Whole-cell proteome of mouse hypothalamic GT1-7 GnRH neuronal cells (1 to 265 of 3711)

GT1-7 is an immortalized mouse hypothalamic cell line that makes and secretes gonadotropin-releasing hormone (GnRH), and it is widely used to model the neurons that control the onset of puberty. These are untransfected control cells from a study of Mkrn3, an RNA-binding E3 ubiquitin ligase whose loss of function causes central precocious puberty in humans. The cells were lysed in a mild NP-40 detergent buffer before analysis.

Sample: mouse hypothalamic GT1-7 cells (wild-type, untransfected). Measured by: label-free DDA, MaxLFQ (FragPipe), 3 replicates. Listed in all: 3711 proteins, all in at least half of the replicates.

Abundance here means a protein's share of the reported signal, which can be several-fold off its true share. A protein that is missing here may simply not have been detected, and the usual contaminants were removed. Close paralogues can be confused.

* Actg1 (Actin, cytoplasmic 2) [P63260] — 5.9%
* Eef1a1 (Elongation factor 1-alpha 1) [P10126] — 1.8%
* Acta2 (Actin, aortic smooth muscle) [P62737] — 1.8%
* Gapdh (Glyceraldehyde-3-phosphate dehydrogenase) [P16858] — 1.3%
* Tuba4a (Tubulin alpha-4A chain) [P68368] — 1.3%
* Slc25a4 (ADP/ATP translocase 1) [P48962] — 1.2%
* Ppia (Peptidyl-prolyl cis-trans isomerase A) [P17742] — 1.2%
* Tuba1b (Tubulin alpha-1B chain) [P05213] — 1%
* Ywhae (14-3-3 protein epsilon) [P62259] — 1%
* Sod1 (Superoxide dismutase [Cu-Zn]) [P08228] — 0.91%
* Tubb5 (Tubulin beta-5 chain) [P99024] — 0.87%
* Hspa8 (Heat shock cognate 71 kDa protein) [P63017] — 0.84%
* Mdh2 (Malate dehydrogenase, mitochondrial) [P08249] — 0.82%
* Hsp90ab1 (Heat shock protein HSP 90-beta) [P11499] — 0.66%
* Calr (Calreticulin) [P14211] — 0.66%
* Ywhah (14-3-3 protein eta) [P68510] — 0.65%
* Lgals1 (Galectin-1) [P16045] — 0.6%
* Hspa5 (Endoplasmic reticulum chaperone BiP) [P20029] — 0.58%
* Pdia3 (Protein disulfide-isomerase A3) [P27773] — 0.49%
* Pkm (Pyruvate kinase PKM) [P52480] — 0.48%
* Nme2 (Nucleoside diphosphate kinase B) [Q01768] — 0.45%
* Atp5f1b (ATP synthase F(1) complex catalytic subunit beta, mitochondrial) [P56480] — 0.44%
* Hsp90b1 (Endoplasmin) [P08113] — 0.43%
* Slc25a5 (ADP/ATP translocase 2) [P51881] — 0.42%
* Ywhaz (14-3-3 protein zeta/delta) [P63101] — 0.41%
* Eno1 (Alpha-enolase) [P17182] — 0.41%
* Psap (Prosaposin) [Q61207] — 0.38%
* Cfl1 (Cofilin-1) [P18760] — 0.37%
* Atp5f1a (ATP synthase F(1) complex subunit alpha, mitochondrial) [Q03265] — 0.35%
* Ran (GTP-binding nuclear protein Ran) [P62827] — 0.34%
* Pgk1 (Phosphoglycerate kinase 1) [P09411] — 0.33%
* Prdx1 (Peroxiredoxin-1) [P35700] — 0.3%
* Hspe1 (10 kDa heat shock protein, mitochondrial) [Q64433] — 0.29%
* Fhl1 (Four and a half LIM domains protein 1) [P97447] — 0.29%
* P4hb (Protein disulfide-isomerase) [P09103] — 0.29%
* Ldha (L-lactate dehydrogenase A chain) [P06151] — 0.28%
* Tuba1c (Tubulin alpha-1C chain) [P68373] — 0.25%
* Flna (Filamin-A) [Q8BTM8] — 0.25%
* Hmgb1 (High mobility group protein B1) [P63158] — 0.24%
* Vdac2 (Non-selective voltage-gated ion channel VDAC2) [Q60930] — 0.23%
* Msn (Moesin) [P26041] — 0.22%
* Vim (Vimentin) [P20152] — 0.22%
* Gpnmb (Transmembrane glycoprotein NMB) [Q99P91] — 0.22%
* Eef2 (Elongation factor 2) [P58252] — 0.22%
* Slc25a3 (Solute carrier family 25 member 3) [Q8VEM8] — 0.22%
* Hspd1 (60 kDa heat shock protein, mitochondrial) [P63038] — 0.22%
* Rps20 (Small ribosomal subunit protein uS10) [P60867] — 0.22%
* Pgam1 (Phosphoglycerate mutase 1) [Q9DBJ1] — 0.21%
* Pcna (Proliferating cell nuclear antigen) [P17918] — 0.21%
* Ptms (Parathymosin) [Q9D0J8] — 0.21%
* Rps25 (Small ribosomal subunit protein eS25) [P62852] — 0.2%
* Anxa3 (Annexin A3) [O35639] — 0.2%
* Hsp90aa1 (Heat shock protein HSP 90-alpha) [P07901] — 0.2%
* Cstb (Cystatin-B) [Q62426] — 0.2%
* Aldoa (Fructose-bisphosphate aldolase A) [P05064] — 0.19%
* Vdac1 (Non-selective voltage-gated ion channel VDAC1) [Q60932] — 0.19%
* Calu (Calumenin) [O35887] — 0.19%
* Lamp2 (Lysosome-associated membrane glycoprotein 2) [P17047] — 0.19%
* Cd63 (CD63 antigen) [P41731] — 0.19%
* Rps12 (Small ribosomal subunit protein eS12) [P63323] — 0.19%
* Stmn1 (Stathmin) [P54227] — 0.19%
* Calm2 (Calmodulin-2) [P0DP27] — 0.19%
* Eef1g (Elongation factor 1-gamma) [Q9D8N0] — 0.18%
* Tpm3 (Tropomyosin alpha-3 chain) [P21107] — 0.18%
* Lamp1 (Lysosome-associated membrane glycoprotein 1) [P11438] — 0.18%
* Vat1 (Synaptic vesicle membrane protein VAT-1 homolog) [Q62465] — 0.18%
* Cyb5r3 (NADH-cytochrome b5 reductase 3) [Q9DCN2] — 0.18%
* Anxa2 (Annexin A2) [P07356] — 0.18%
* Hspa9 (Stress-70 protein, mitochondrial) [P38647] — 0.17%
* Rps2 (Small ribosomal subunit protein uS5) [P25444] — 0.17%
* Taldo1 (Transaldolase) [Q93092] — 0.17%
* H2ac4 (Histone H2A type 1-B) [C0HKE1] — 0.17%
* Vcp (Transitional endoplasmic reticulum ATPase) [Q01853] — 0.17%
* Eif4a1 (Eukaryotic initiation factor 4A-I) [P60843] — 0.17%
* Rpl14 (Large ribosomal subunit protein eL14) [Q9CR57] — 0.16%
* Tpt1 (Translationally-controlled tumor protein) [P63028] — 0.16%
* Mug1 (Murinoglobulin-1) [P28665] — 0.16%, seen in 2 of 3
* H2-D1 (H-2 class I histocompatibility antigen, D-B alpha chain) [P01899] — 0.16%
* Prdx2 (Peroxiredoxin-2) [Q61171] — 0.16%
* Pfn1 (Profilin-1) [P62962] — 0.16%
* Cs (Citrate synthase, mitochondrial) [Q9CZU6] — 0.16%
* Rpsa (Small ribosomal subunit protein uS2) [P14206] — 0.15%
* Idh2 (Isocitrate dehydrogenase [NADP], mitochondrial) [P54071] — 0.15%
* Rpl12 (Large ribosomal subunit protein uL11) [P35979] — 0.15%
* Tmsb4x (Thymosin beta-4) [P20065] — 0.15%
* Tpm4 (Tropomyosin alpha-4 chain) [Q6IRU2] — 0.15%
* Rps27a (Ubiquitin-ribosomal protein eS31 fusion protein) [P62983] — 0.15%
* Uba1 (Ubiquitin-like modifier-activating enzyme 1) [Q02053] — 0.15%
* Sumo2 (Small ubiquitin-related modifier 2) [P61957] — 0.15%
* Rpl21 (Large ribosomal subunit protein eL21) [O09167] — 0.15%
* Myl6 (Myosin light polypeptide 6) [Q60605] — 0.15%
* Cycs (Cytochrome c, somatic) [P62897] — 0.15%
* Ctsd (Cathepsin D) [P18242] — 0.15%
* Rpl5 (Large ribosomal subunit protein uL18) [P47962] — 0.15%
* Rpl18 (Large ribosomal subunit protein eL18) [P35980] — 0.15%
* Tkt (Transketolase) [P40142] — 0.14%
* H1-2 (Histone H1.2) [P15864] — 0.14%
* Arhgdia (Rho GDP-dissociation inhibitor 1) [Q99PT1] — 0.14%
* Rps16 (Small ribosomal subunit protein uS9) [P14131] — 0.14%
* Ndufab1 (Acyl carrier protein, mitochondrial) [Q9CR21] — 0.14%
* Glud1 (Glutamate dehydrogenase 1, mitochondrial) [P26443] — 0.14%
* Atp1a1 (Sodium/potassium-transporting ATPase subunit alpha-1) [Q8VDN2] — 0.14%
* Rbm3 (RNA-binding protein 3) [O89086] — 0.14%
* Rps4x (Small ribosomal subunit protein eS4) [P62702] — 0.14%
* Phgdh (D-3-phosphoglycerate dehydrogenase) [Q61753] — 0.14%
* Ywhab (14-3-3 protein beta/alpha) [Q9CQV8] — 0.14%
* Prdx4 (Peroxiredoxin-4) [O08807] — 0.13%
* Tmsb10 (Thymosin beta-10) [Q6ZWY8] — 0.13%
* Cox4i1 (Cytochrome c oxidase subunit 4 isoform 1, mitochondrial) [P19783] — 0.13%
* Dbi (Acyl-CoA-binding protein) [P31786] — 0.13%
* Rps17 (Small ribosomal subunit protein eS17) [P63276] — 0.13%
* Rab7a (Ras-related protein Rab-7a) [P51150] — 0.13%
* Rps3a (Small ribosomal subunit protein eS1) [P97351] — 0.13%
* Ahcy (Adenosylhomocysteinase) [P50247] — 0.13%
* Rpl18a (Large ribosomal subunit protein eL20) [P62717] — 0.13%
* B2m (Beta-2-microglobulin) [P01887] — 0.13%
* Grn (Progranulin) [P28798] — 0.13%
* Ranbp1 (Ran-specific GTPase-activating protein) [P34022] — 0.13%
* Anxa1 (Annexin A1) [P10107] — 0.13%
* Wdr1 (WD repeat-containing protein 1) [O88342] — 0.12%
* Ptges3 (Prostaglandin E synthase 3) [Q9R0Q7] — 0.12%
* Rplp2 (Large ribosomal subunit protein P2) [P99027] — 0.12%
* Vdac3 (Non-selective voltage-gated ion channel VDAC3) [Q60931] — 0.12%
* Tmed10 (Transmembrane emp24 domain-containing protein 10) [Q9D1D4] — 0.12%
* Pdia6 (Protein disulfide-isomerase A6) [Q922R8] — 0.12%
* Got2 (Aspartate aminotransferase, mitochondrial) [P05202] — 0.12%
* Ctsa (Lysosomal protective protein) [P16675] — 0.12%
* Ppib (Peptidyl-prolyl cis-trans isomerase B) [P24369] — 0.12%
* Flnb (Filamin-B) [Q80X90] — 0.12%
* Vcl (Vinculin) [Q64727] — 0.12%
* Hnrnpk (Heterogeneous nuclear ribonucleoprotein K) [P61979] — 0.12%
* H1-1 (Histone H1.1) [P43275] — 0.12%
* Rab1a (Ras-related protein Rab-1A) [P62821] — 0.12%
* Rpl10a (Large ribosomal subunit protein uL1) [P53026] — 0.12%
* Prdx5 (Peroxiredoxin-5, mitochondrial) [P99029] — 0.12%
* Atp5po (ATP synthase peripheral stalk subunit OSCP, mitochondrial) [Q9DB20] — 0.12%
* H2bc14 (Histone H2B type 1-M) [P10854] — 0.12%
* Rps15a (Small ribosomal subunit protein uS8) [P62245] — 0.12%
* Rps8 (Small ribosomal subunit protein eS8) [P62242] — 0.12%
* Rpl32 (Large ribosomal subunit protein eL32) [P62911] — 0.12%
* Rpl8 (Large ribosomal subunit protein uL2) [P62918] — 0.12%
* Hint1 (Adenosine 5'-monophosphoramidase HINT1) [P70349] — 0.12%
* Rac1 (Ras-related C3 botulinum toxin substrate 1) [P63001] — 0.11%
* Rpl11 (Large ribosomal subunit protein uL5) [Q9CXW4] — 0.11%
* Rplp0 (Large ribosomal subunit protein uL10) [P14869] — 0.11%
* Rpl6 (Large ribosomal subunit protein eL6) [P47911] — 0.11%
* Ube2l3 (Ubiquitin-conjugating enzyme E2 L3) [P68037] — 0.11%
* Rps26 (Small ribosomal subunit protein eS26) [P62855] — 0.11%
* Rab11b (Ras-related protein Rab-11B) [P46638] — 0.11%
* Uba52 (Ubiquitin-ribosomal protein eL40 fusion protein) [P62984] — 0.11%
* Rpl22 (Large ribosomal subunit protein eL22) [P67984] — 0.11%
* Eef1d (Elongation factor 1-delta) [P57776] — 0.11%
* Arf4 (ADP-ribosylation factor 4) [P61750] — 0.11%
* Itgb1 (Integrin beta-1) [P09055] — 0.11%
* Ywhag (14-3-3 protein gamma) [P61982] — 0.11%
* Rpl27 (Large ribosomal subunit protein eL27) [P61358] — 0.11%
* Rps9 (Small ribosomal subunit protein uS4) [Q6ZWN5] — 0.11%
* Rps19 (Small ribosomal subunit protein eS19) [Q9CZX8] — 0.11%
* Rpl31 (Large ribosomal subunit protein eL31) [P62900] — 0.11%
* Plp2 (Proteolipid protein 2) [Q9R1Q7] — 0.11%
* Rps18 (Small ribosomal subunit protein uS13) [P62270] — 0.11%
* Akr1b1 (Aldo-keto reductase family 1 member B1) [P45376] — 0.11%
* Ganab (Neutral alpha-glucosidase AB) [Q8BHN3] — 0.11%
* Etfb (Electron transfer flavoprotein subunit beta) [Q9DCW4] — 0.11%
* Hyou1 (Hypoxia up-regulated protein 1) [Q9JKR6] — 0.11%
* Rack1 (Small ribosomal subunit protein RACK1) [P68040] — 0.1%
* Rps11 (Small ribosomal subunit protein uS17) [P62281] — 0.1%
* Rps6 (Small ribosomal subunit protein eS6) [P62754] — 0.1%
* Anp32a (Acidic leucine-rich nuclear phosphoprotein 32 family member A) [O35381] — 0.1%
* Pcbp1 (Poly(rC)-binding protein 1) [P60335] — 0.1%
* Rpl34 (Large ribosomal subunit protein eL34) [Q9D1R9] — 0.1%
* Actn1 (Alpha-actinin-1) [Q7TPR4] — 0.1%
* Rpl4 (Large ribosomal subunit protein uL4) [Q9D8E6] — 0.1%
* Pebp1 (Phosphatidylethanolamine-binding protein 1) [P70296] — 0.1%
* Rps23 (Small ribosomal subunit protein uS12) [P62267] — 0.1%
* S100a4 (Protein S100-A4) [P07091] — 0.1%
* Naca (Nascent polypeptide-associated complex subunit alpha, muscle-specific form) [P70670] — 0.1%
* H1-4 (Histone H1.4) [P43274] — 0.1%
* Arhgdib (Rho GDP-dissociation inhibitor 2) [Q61599] — 0.1%
* Rpl13 (Large ribosomal subunit protein eL13) [P47963] — 0.1%
* Rps14 (Small ribosomal subunit protein uS11) [P62264] — 0.1%
* Anxa5 (Annexin A5) [P48036] — 0.099%
* Mtco2 (Cytochrome c oxidase subunit 2) [P00405] — 0.098%
* Rps13 (Small ribosomal subunit protein uS15) [P62301] — 0.097%
* Phb2 (Prohibitin-2) [O35129] — 0.097%
* Cox5b (Cytochrome c oxidase subunit 5B, mitochondrial) [P19536] — 0.097%
* Mif (Macrophage migration inhibitory factor) [P34884] — 0.096%
* Etfa (Electron transfer flavoprotein subunit alpha, mitochondrial) [Q99LC5] — 0.096%
* Rps7 (Small ribosomal subunit protein eS7) [P62082] — 0.096%
* Rpl7a (Large ribosomal subunit protein eL8) [P12970] — 0.095%
* Rpl7 (Large ribosomal subunit protein uL30) [P14148] — 0.095%
* Rpl38 (Large ribosomal subunit protein eL38) [Q9JJI8] — 0.095%
* Ptma (Prothymosin alpha) [P26350] — 0.094%
* Phb1 (Prohibitin 1) [P67778] — 0.094%
* Hsd17b4 (Peroxisomal multifunctional enzyme type 2) [P51660] — 0.094%
* Gsn (Gelsolin) [P13020] — 0.093%
* H1-5 (Histone H1.5) [P43276] — 0.093%
* Rtn3 (Reticulon-3) [Q9ES97] — 0.092%
* Atp5f1c (ATP synthase F(1) complex subunit gamma, mitochondrial) [Q91VR2] — 0.092%
* Ncl (Nucleolin) [P09405] — 0.092%
* Gstp1 (Glutathione S-transferase P 1) [P19157] — 0.092%
* Adk (Adenosine kinase) [P55264] — 0.091%
* Rps21 (Small ribosomal subunit protein eS21) [Q9CQR2] — 0.09%
* Mdh1 (Malate dehydrogenase, cytoplasmic) [P14152] — 0.09%
* Rpl15 (Large ribosomal subunit protein eL15) [Q9CZM2] — 0.09%
* Canx (Calnexin) [P35564] — 0.09%
* Rpl3 (Large ribosomal subunit protein uL3) [P27659] — 0.09%
* Atp2a2 (Sarcoplasmic/endoplasmic reticulum calcium ATPase 2) [O55143] — 0.09%
* Cryab (Alpha-crystallin B chain) [P23927] — 0.09%
* Tpp1 (Tripeptidyl-peptidase 1) [O89023] — 0.09%
* Tubb4b (Tubulin beta-4B chain) [P68372] — 0.089%
* Tmem43 (Transmembrane protein 43) [Q9DBS1] — 0.089%
* Fkbp1a (Peptidyl-prolyl cis-trans isomerase FKBP1A) [P26883] — 0.089%
* Cap1 (Adenylyl cyclase-associated protein 1) [P40124] — 0.089%
* Rpn1 (Dolichyl-diphosphooligosaccharide--protein glycosyltransferase subunit 1) [Q91YQ5] — 0.089%
* Rhoa (Transforming protein RhoA) [Q9QUI0] — 0.089%
* Aco2 (Aconitate hydratase, mitochondrial) [Q99KI0] — 0.088%
* Ywhaq (14-3-3 protein theta) [P68254] — 0.088%
* Eef1b (Elongation factor 1-beta) [O70251] — 0.088%
* Stip1 (Stress-induced-phosphoprotein 1) [Q60864] — 0.088%
* Renbp (N-acylglucosamine 2-epimerase) [P82343] — 0.088%
* Txn (Thioredoxin) [P10639] — 0.087%
* Dstn (Destrin) [Q9R0P5] — 0.087%
* Lman1 (Protein ERGIC-53) [Q9D0F3] — 0.086%
* Pgrmc1 (Membrane-associated progesterone receptor component 1) [O55022] — 0.086%
* Rpl10 (Large ribosomal subunit protein uL16) [Q6ZWV3] — 0.086%
* Rps3 (Small ribosomal subunit protein uS3) [P62908] — 0.086%
* Atp5pb (ATP synthase peripheral stalk subunit b, mitochondrial) [Q9CQQ7] — 0.086%
* Psma5 (Proteasome subunit alpha type-5) [Q9Z2U1] — 0.086%
* Rpl27a (Large ribosomal subunit protein uL15) [P14115] — 0.086%
* Set (Protein SET) [Q9EQU5] — 0.086%
* Mtatp8 (ATP synthase F(0) complex subunit 8) [P03930] — 0.085%
* Rpl23a (Large ribosomal subunit protein uL23) [P62751] — 0.085%
* Hnrnpf (Heterogeneous nuclear ribonucleoprotein F) [Q9Z2X1] — 0.085%
* Rpl35 (Large ribosomal subunit protein uL29) [Q6ZWV7] — 0.085%
* Hnrnpd (Heterogeneous nuclear ribonucleoprotein D0) [Q60668] — 0.084%
* Gnb1 (Guanine nucleotide-binding protein G(I)/G(S)/G(T) subunit beta-1) [P62874] — 0.084%
* Rtn4 (Reticulon-4) [Q99P72] — 0.084%
* Cct7 (T-complex protein 1 subunit eta) [P80313] — 0.084%
* Rpl29 (Large ribosomal subunit protein eL29) [P47915] — 0.084%
* Psma7 (Proteasome subunit alpha type-7) [Q9Z2U0] — 0.082%
* Vps29 (Vacuolar protein sorting-associated protein 29) [Q9QZ88] — 0.082%
* Prkcsh (Glucosidase 2 subunit beta) [O08795] — 0.082%
* Rps10 (Small ribosomal subunit protein eS10) [P63325] — 0.081%
* Myh9 (Myosin-9) [Q8VDD5] — 0.081%
* Bcap31 (B-cell receptor-associated protein 31) [Q61335] — 0.08%
* Rpl13a (Large ribosomal subunit protein uL13) [P19253] — 0.08%
* Manf (Mesencephalic astrocyte-derived neurotrophic factor) [Q9CXI5] — 0.08%
* Atp5f1d (ATP synthase F(1) complex subunit delta, mitochondrial) [Q9D3D9] — 0.08%
* Actn4 (Alpha-actinin-4) [P57780] — 0.08%
* Sdha (Succinate dehydrogenase [ubiquinone] flavoprotein subunit, mitochondrial) [Q8K2B3] — 0.08%
* Pcbp2 (Poly(rC)-binding protein 2) [Q61990] — 0.08%
* Abcc1 (Multidrug resistance-associated protein 1) [O35379] — 0.079%
* Vapa (Vesicle-associated membrane protein-associated protein A) [Q9WV55] — 0.079%
* H4c1 (Histone H4) [P62806] — 0.079%
* Sh3bgrl3 (SH3 domain-binding glutamic acid-rich-like protein 3) [Q91VW3] — 0.078%
* Ctsb (Cathepsin B) [P10605] — 0.078%
* Fau (Ubiquitin-like FUBI-ribosomal protein eS30 fusion protein) [P62862] — 0.077%
* Idh3a (Isocitrate dehydrogenase [NAD] subunit alpha, mitochondrial) [Q9D6R2] — 0.077%
* Atp5mf (ATP synthase F(0) complex subunit f, mitochondrial) [P56135] — 0.077%
* Dpysl3 (Dihydropyrimidinase-related protein 3) [Q62188] — 0.076%
* Rpl37a (Large ribosomal subunit protein eL43) [P61514] — 0.076%
* Rpl30 (Large ribosomal subunit protein eL30) [P62889] — 0.076%
* Pdha1 (Pyruvate dehydrogenase E1 component subunit alpha, somatic form, mitochondrial) [P35486] — 0.076%
* Snx3 (Sorting nexin-3) [O70492] — 0.076%

The most abundant proteins are typical of a proliferating cultured cell: cytoplasmic actin, tubulins, elongation factors, glycolytic enzymes such as GAPDH, enolase and pyruvate kinase, and ER and cytosolic chaperones. The high rank of smooth-muscle actin likely reflects peptides shared among actin isoforms, not a smooth-muscle identity. The neuronal marker UCHL1 is detected, though at a much lower level. Values are each protein's share of the total measured protein signal, not absolute amounts.